Tc00.1047053506559.290 Uncharacterized protein, Trypanosoma cruzi

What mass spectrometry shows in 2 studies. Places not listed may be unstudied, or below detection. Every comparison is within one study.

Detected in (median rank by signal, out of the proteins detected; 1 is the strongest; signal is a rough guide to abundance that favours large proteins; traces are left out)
cultured cells; no. 1200 of 1900 (1 study)
amastigotes; no. 2100 of 4700 (1 study)
epimastigotes; no. 3100 of 7500 (1 study)
trypomastigotes; no. 2200 of 3400 (1 study)